== Cisplatin exposure versus untreated control in whole wild-type adult Caenorhabditis elegans (1 to 145 of 580) ==

Synchronized 1-day-old wild-type adult worms were placed on plates containing 300 µg/mL cisplatin for 6 hours, and their proteomes were compared with those of untreated adults. Cisplatin is a platinum drug that crosslinks DNA and kills dividing cells, but it also harms non-dividing cells. Adult C. elegans somatic tissues are entirely post-mitotic, which makes the worm a model for these effects. In worms, resistance to the drug depends on the p38 MAPK (PMK-1) pathway, which drives innate immune genes through the transcription factor ATF-7. Contrary to the usual view, the study found that the pathway's SKN-1-driven ROS-detoxification arm is not needed for this protection.

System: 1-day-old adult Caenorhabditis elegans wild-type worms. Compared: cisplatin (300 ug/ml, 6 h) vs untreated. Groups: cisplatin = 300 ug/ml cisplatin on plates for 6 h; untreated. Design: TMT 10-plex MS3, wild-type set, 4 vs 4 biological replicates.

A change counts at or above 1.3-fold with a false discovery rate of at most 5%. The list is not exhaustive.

Of 5429 proteins tested, 303 were higher and 277 lower in “cisplatin” than in “untreated”.

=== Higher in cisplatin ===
hsp-16.48 (Heat shock protein Hsp-16.48/Hsp-16.49) [P02513]: 14×, 4/4 agree, q=4e-05; hsp-16.1 (Heat shock protein Hsp-16.1/Hsp-16.11) [P34696]: 9.3×, 4/4 agree, q=0.003; CELE_ZK970.7 (SXP/RAL-2 family protein Ani s 5-like cation-binding domain-containing protein) [Q23683]: 9×, 4/4 agree, q=0.0003; CELE_Y58A7A.5 (Uncharacterized protein) [Q966A4]: 8.1×, 4/4 agree, q=8e-05; catp-3 (Cation transporting ATPase) [O16331]: 8×, 4/4 agree, q=2e-05; gst-38 (Glutathione S-Transferase) [O45451]: 5.8×, 4/4 agree, q=0.0004; cyp-14a5 (CYtochrome P450 family) [Q27531]: 4.9×, 4/4 agree, q=0.004; clec-4 (C-type LECtin) [Q9NAK5]: 4.4×, 4/4 agree, q=7e-06; C10C5.2 (F-box domain-containing protein) [Q17896]: 4×, 4/4 agree, q=6e-05; CELE_Y58A7A.3 (IBR domain-containing protein) [Q966A6]: 4×, 4/4 agree, q=7e-05; CELE_T12D8.5 (Secreted protein) [O45783]: 3.9×, 4/4 agree, q=8e-06; gem-1 (Gon-2 Extragenic Modifier) [Q18712]: 3.6×, 4/4 agree, q=0.0002.
cup-14 (RUN domain-containing protein) [K8ESM7]: 3.4×, 4/4 agree, q=0.04; pud-4 (Protein Up-regulated in Daf-2(Gf)) [M1ZJ62]: 3.2×, 4/4 agree, q=0.01; pud-3 (5C820) [G5EEV5]: 3.1×, 4/4 agree, q=0.0001; C25F9.11 (PH domain-containing protein) [A5JYW3]: 3.1×, 4/4 agree, q=0.003; CELE_F44E5.4 (Heat shock protein 70) [G5ECU5]: 3×, 4/4 agree, q=0.02; C27A7.6 (MFS domain-containing protein) [H9G2Z4]: 2.9×, 4/4 agree, q=3e-05; F58F12.1 (ATP synthase subunit delta, mitochondrial) [Q09544]: 2.8×, 4/4 agree, q=0.0001; CELE_R08F11.4 (Methyltransferase domain-containing protein) [O01889]: 2.8×, 4/4 agree, q=6e-05; cah-4 (Carbonic AnHydrase) [Q21614]: 2.7×, 4/4 agree, q=0.0003; paqr-2 (Progestin and AdipoQ Receptor family) [Q9N536]: 2.7×, 4/4 agree, q=0.001; CELE_F45D11.14 (AAA domain-containing protein) [Q9N5T2]: 2.6×, 4/4 agree, q=0.0002; C32H11.4 (CUB-like domain-containing protein) [Q9XUH7]: 2.6×, 4/4 agree, q=0.002.
cdr-4 (CaDmium Responsive) [G5EDZ7]: 2.6×, 4/4 agree, q=4e-05; C17G1.2 (Uncharacterized protein) [Q93240]: 2.6×, 4/4 agree, q=3e-05; hsp-16.2 (Heat shock protein hsp-16.2) [P06582]: 2.5×, 4/4 agree, q=0.0003; CELE_F55G11.2 (CUB-like domain-containing protein) [Q9XUD8]: 2.5×, 4/4 agree, q=4e-05; gln-5 (GLutamiNe synthetase (Glutamate-ammonia ligase)) [Q9XVU2]: 2.5×, 4/4 agree, q=0.002; mff-2 (Mitochondrial Fission Factor) [P91344]: 2.5×, 4/4 agree, q=0.02; CELE_T06F4.1 (Uncharacterized protein) [Q95ZP6]: 2.5×, 4/4 agree, q=0.006; nasp-2 (NASP (Human Nuclear Autoantigenic Sperm Protein) homolog) [O17687]: 2.5×, 4/4 agree, q=0.0001; CELE_T05A12.3 (Protein SPT2 homolog) [Q9GYK8]: 2.5×, 4/4 agree, q=0.03; C01A2.4 (Charged multivesicular body protein 2b) [O02208]: 2.5×, 4/4 agree, q=9e-06; C14B1.2 (Conserved plasma membrane protein) [Q17961]: 2.5×, 4/4 agree, q=0.002; ugt-31 (UDP-GlucuronosylTransferase) [Q86S61]: 2.4×, 4/4 agree, q=6e-05.
ttr-7 (TransThyretin-Related family domain) [Q7YZH4]: 2.4×, 4/4 agree, q=0.005; clec-91 (C-type lectin domain-containing protein 91) [Q94417]: 2.4×, 4/4 agree, q=0.003; letm-1 (LETM1 (Leucine zipper, EF-hand, TransMembrane mitochondrial protein) homolog) [Q9XVM0]: 2.4×, 4/4 agree, q=0.008; ify-1 (Securin-like protein) [Q18235]: 2.4×, 4/4 agree, q=0.008; memi-3 (MEiosis-to-MItosis transition associated) [O45603]: 2.3×, 4/4 agree, q=0.0003; mct-2 (MonoCarboxylate Transporter family) [Q9UAT3]: 2.3×, 4/4 agree, q=0.0004; gfat-2 (Glutamine-Fructose 6-phosphate AminoTransferase homolog) [Q19699]: 2.3×, 4/4 agree, q=0.0009; sip-1 (Stress-induced protein 1) [Q20363]: 2.3×, 4/4 agree, q=1e-05; CELE_F22D6.2 (AN1-type domain-containing protein) [Q19723]: 2.2×, 4/4 agree, q=0.003; gst-4 (Glutathione S-transferase 4) [Q21355]: 2.2×, 4/4 agree, q=0.008; C14B1.9 (Chondroitin proteoglycan 4 domain-containing protein) [Q17966]: 2.2×, 4/4 agree, q=7e-05; skr-7 (Skp1-related protein) [G5EDY3]: 2.2×, 4/4 agree, q=0.0003.
CELE_M01H9.3 (Expressed conserved protein) [H2L0G8]: 2.2×, 4/4 agree, q=0.0009; pud-2.1 (Protein Up-regulated in Daf-2(Gf)) [G5EBF3]: 2.1×, 4/4 agree, q=0.0001; CELE_R04D3.2 (Uncharacterized protein) [Q21712]: 2.1×, 4/4 agree, q=0.0008; CELE_F40A3.2 (EGF-like domain-containing protein) [O16265]: 2.1×, 4/4 agree, q=0.009; T19H12.2 (Acidic leucine-rich nuclear phosphoprotein 32-related protein 2) [O01615]: 2.1×, 4/4 agree, q=0.001; CELE_T05A7.1 (Uncharacterized protein) [Q22207]: 2.1×, 4/4 agree, q=0.0001; gst-1 (Glutathione S-transferase P) [P10299]: 2×, 4/4 agree, q=0.0002; CELE_T28H10.3 (legumain) [G5EBF4]: 2×, 4/4 agree, q=0.0003; era-1 (Embryonic mRna (mRNA) Anterior) [O45146]: 2×, 4/4 agree, q=0.05; lys-2 (Lysozyme-like protein 2) [O62416]: 2×, 4/4 agree, q=0.02; pud-1.2 (Protein Up-regulated in Daf-2(Gf)) [G5EET8]: 2×, 4/4 agree, q=0.0001; perm-4 (PERMeable eggshell) [O44144]: 2×, 4/4 agree, q=0.0001.
lys-7 (Lysozyme-like protein 7) [O16202]: 2×, 4/4 agree, q=0.0005; swd-2.2 (Set1 WD40 repeat protein homolog) [Q18403]: 2×, 4/4 agree, q=0.007; gld-4 (Poly(A) RNA polymerase gld-4) [G5EFL0]: 2×, 4/4 agree, q=0.001; pgl-3 (Guanyl-specific ribonuclease pgl-3) [G5EBV6]: 2×, 4/4 agree, q=0.001; CELE_Y41C4A.32 (Beta'-coat protein) [A0A1D3PDA8]: 2×, 4/4 agree, q=0.0004; mex-1 (C3H1-type domain-containing protein) [G5ECB9]: 1.9×, 4/4 agree, q=0.006; rfl-1 (NEDD8-activating enzyme E1 catalytic subunit) [Q19360]: 1.9×, 4/4 agree, q=0.0002; oma-1 (CCCH-type zinc finger protein oma-1) [G5EC86]: 1.9×, 4/4 agree, q=0.002; dut-1 (DeoxyUTPase) [G5EET2]: 1.9×, 4/4 agree, q=0.003; CELE_F52B11.5 (FTH domain-containing protein) [Q9XUF0]: 1.9×, 4/4 agree, q=0.002; hsp-17 (Heat Shock Protein) [Q20660]: 1.9×, 4/4 agree, q=0.002; sqst-1 (SeQueSTosome related) [Q22436]: 1.9×, 4/4 agree, q=0.0003.

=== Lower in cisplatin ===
D2096.6 (Uncharacterized protein D2096.6) [Q19005]: 33×, 2/2 agree, q=0.02; mlt-9 (MAM domain-containing protein) [Q9U3K3]: 25×, 3/3 agree, q=0.0001; chtb-1 (Chitin binding domain (ChtBD2) containing chtb-1) [P34504]: 21×, 2/2 agree, q=3e-05; grl-15 (GRound-Like (Grd related)) [Q9XW83]: 18×, 4/4 agree, q=3e-05; lpr-3 (LiPocalin-Related protein) [G5EEA2]: 13×, 4/4 agree, q=2e-05; mlt-10 (Molting protein mlt-10) [O76555]: 13×, 4/4 agree, q=6e-06; CELE_ZK154.1 (Apple domain-containing protein) [Q94312]: 12×, 4/4 agree, q=2e-05; swp-1 (Splicing factor (Suppressor of White aPricot) related) [Q8MPQ0]: 11×, 4/4 agree, q=9e-05.
grl-16 (GRound-Like (Grd related)) [H2L083]: 11×, 4/4 agree, q=0.0001; ape-1 (Apoptotic enhancer 1 protein) [Q9XVN3]: 11×, 4/4 agree, q=0.0006; C06G1.1 (Lipid-binding serum glycoprotein C-terminal domain-containing protein) [A8WFJ7]: 11×, 4/4 agree, q=0.0008; CELE_F01D5.6 (TPM domain-containing protein) [Q9XVA8]: 10×, 4/4 agree, q=2e-05; wrt-10 (WaRThog (Hedgehog-like family)) [Q09635]: 9.5×, 4/4 agree, q=7e-06; CELE_T06A4.3 (ShKT domain-containing protein) [Q6A577]: 7.9×, 4/4 agree, q=6e-06; abu-13 (Activated in Blocked Unfolded protein response) [Q20936]: 6×, 4/4 agree, q=2e-05; spd-2 (Spindle-defective protein 2) [P91870]: 6×, 4/4 agree, q=0.0003.
glf-1 (GaLactoFuranose synthesis (UGM, UDP-galactopyranose mutase)) [G5ECS4]: 6×, 4/4 agree, q=9e-05; sym-1 (SYM-1 protein) [G5EFP4]: 5.4×, 4/4 agree, q=9e-05; CELE_Y73E7A.8 (Mucin-5AC) [Q95XL6]: 5.2×, 4/4 agree, q=0.0003; qua-1 (Protein qua-1) [G5EC21]: 5.1×, 4/4 agree, q=0.0003; acn-1 (Inactive angiotensin-converting enzyme-related protein) [Q18581]: 5×, 4/4 agree, q=1e-05; grd-6 (GRounDhog (Hedgehog-like family)) [Q22551]: 5×, 4/4 agree, q=0.009; lpr-5 (LiPocalin-Related protein) [Q23163]: 4.7×, 4/4 agree, q=0.0004; noah-1 (NOmpA Homolog (Drosophila nompA: no mechanoreceptor potential A)) [H8W3Y1]: 4.6×, 4/4 agree, q=0.0001.
pde-3 (Phosphodiesterase) [U4PEM9]: 4.4×, 4/4 agree, q=0.01; kin-29 (Serine/threonine-protein kinase kin-29) [Q21017]: 4.3×, 4/4 agree, q=9e-06; mlt-11 (Papilin) [B9WRT9]: 4.1×, 4/4 agree, q=1e-05; rol-1 (ROLler: helically twisted, animals roll when moving) [Q9NA83]: 4.1×, 4/4 agree, q=2e-05; sqt-2 (Nematode cuticle collagen N-terminal domain-containing protein) [O17209]: 4×, 4/4 agree, q=0.002; cnnm-1 (Metal transporter cnnm-1) [A3QM97]: 4×, 4/4 agree, q=0.0007; bli-1 (Cuticle collagen bli-1) [Q09457]: 4×, 4/4 agree, q=0.006; grl-5 (GRound-Like (Grd related)) [Q9N3V3]: 3.8×, 4/4 agree, q=0.03.
CELE_T10E9.3 (DOMON domain-containing protein) [O01603]: 3.8×, 4/4 agree, q=0.0004; epg-2 (Ectopic P granules protein 2) [Q95XR4]: 3.7×, 4/4 agree, q=0.01; ptr-4 (PaTched Related family) [Q95YD0]: 3.7×, 4/4 agree, q=0.002; col-138 (COLlagen) [A3QM98]: 3.6×, 4/4 agree, q=0.02; F44E2.4 (Uncharacterized protein F44E2.4) [P34434]: 3.5×, 4/4 agree, q=0.0002; nprl-2 (Nitrogen Permease Regulator Like homolog) [W6RQZ3]: 3.5×, 4/4 agree, q=0.003; nmrk-1 (Molybdopterin synthase catalytic subunit) [P91500]: 3.5×, 4/4 agree, q=0.0004; CELE_H42K12.3 (Apple domain-containing protein) [O17347]: 3.5×, 4/4 agree, q=0.0003.
lon-3 (Cuticle collagen lon-3) [Q23628]: 3.5×, 4/4 agree, q=0.0002; comp-1 (Sperm COMPetition) [O01765]: 3.4×, 4/4 agree, q=7e-05; eri-1 (3'-5' exonuclease eri-1) [O44406]: 3.4×, 4/4 agree, q=0.002; C30G7.3 (MADF domain-containing protein) [Q564Y3]: 3.4×, 4/4 agree, q=9e-05; col-71 (Cuticle collagen 71) [Q9N4U2]: 3.3×, 4/4 agree, q=0.01; CELE_ZK484.7 (Protein-tyrosine-phosphatase) [O44901]: 3.3×, 4/4 agree, q=0.0005; col-38 (Cuticle collagen 38) [Q20754]: 3.3×, 4/4 agree, q=0.0006; col-104 (COLlagen) [O44174]: 3.3×, 4/4 agree, q=0.01.
CELE_T27A10.6 (Uncharacterized protein) [Q22822]: 3.2×, 4/4 agree, q=0.003; col-90 (Putative cuticle collagen 90) [P34340]: 3.2×, 4/4 agree, q=0.007; CELE_W02D7.4 (aralkylamine N-acetyltransferase) [O17525]: 3.2×, 4/4 agree, q=0.0003; CELE_T17H7.1 (SXP/RAL-2 family protein Ani s 5-like cation-binding domain-containing protein) [Q22537]: 3.1×, 4/4 agree, q=0.001; CELE_K07H8.2 (SLC41A/MgtE integral membrane domain-containing protein) [O45182]: 3×, 4/4 agree, q=0.002; nmat-1 (Nicotinamide-nucleotide adenylyltransferase) [Q9XXM2]: 3×, 4/4 agree, q=0.004; C09F9.2 (EGF-like domain-containing protein) [O62055]: 2.8×, 4/4 agree, q=0.0005; col-175 (COLlagen) [Q18480]: 2.7×, 4/4 agree, q=0.002.
fat-3 (Delta(6)-fatty-acid desaturase fat-3) [Q23221]: 2.7×, 4/4 agree, q=0.004; CELE_F10D11.6 (BPI1 domain-containing protein) [H9G2Z8]: 2.7×, 4/4 agree, q=0.006; CELE_Y54F10BM.3 (Tyrosine-protein phosphatase domain-containing protein) [Q95XL1]: 2.7×, 4/4 agree, q=0.001; CELE_F32A11.3 (Prion-like-(Q/N-rich)-domain-bearing protein) [O62197]: 2.6×, 4/4 agree, q=0.0001; dct-9 (Major sperm protein) [O01778]: 2.6×, 4/4 agree, q=0.0007; C42D4.3 (Domain of unknown function DB domain-containing protein) [Q18572]: 2.6×, 4/4 agree, q=0.003; mdt-22 (Mediator of RNA polymerase II transcription subunit 22) [Q23679]: 2.6×, 4/4 agree, q=2e-05; elo-5 (Long chain fatty acid elongase 5) [Q20300]: 2.6×, 4/4 agree, q=0.0004.
papl-1 (Purple acid phosphatase) [Q19553]: 2.5×, 4/4 agree, q=4e-05; noah-2 (NOmpA Homolog (Drosophila nompA: no mechanoreceptor potential A)) [Q9XUE5]: 2.5×, 4/4 agree, q=2e-05; ZK512.7 (Uncharacterized protein ZK512.7) [P34645]: 2.5×, 4/4 agree, q=0.002; col-93 (COLlagen) [Q9U348]: 2.5×, 4/4 agree, q=0.003; CELE_T07H6.1 (Carboxylesterase type B domain-containing protein) [H2L0K7]: 2.5×, 4/4 agree, q=6e-05; col-160 (COLlagen) [Q20921]: 2.5×, 4/4 agree, q=0.0003; C26B9.3 (Uncharacterized protein) [Q18200]: 2.5×, 4/4 agree, q=0.0008; col-63 (COLlagen) [Q94399]: 2.4×, 4/4 agree, q=0.002.
col-139 (COLlagen) [Q20282]: 2.4×, 4/4 agree, q=0.0007.

Small heat shock proteins (hsp-16.48, hsp-16.1, hsp-16.2) and detoxification enzymes such as gst-38 and cyp-14a5 rise, along with the immune effectors catp-3 and clec-4 and the cadmium-responsive cdr-4. The decreased proteins are dominated by molting and cuticle-synthesis factors (mlt-9, mlt-10, mlt-11, noah-1, lpr-3, the hedgehog-related grl and grd proteins, sqt-2, rol-1). These factors are made in cycles around molts, so their drop may reflect the drug halting ongoing cuticle synthesis or a shift in developmental timing, not a direct toxic target.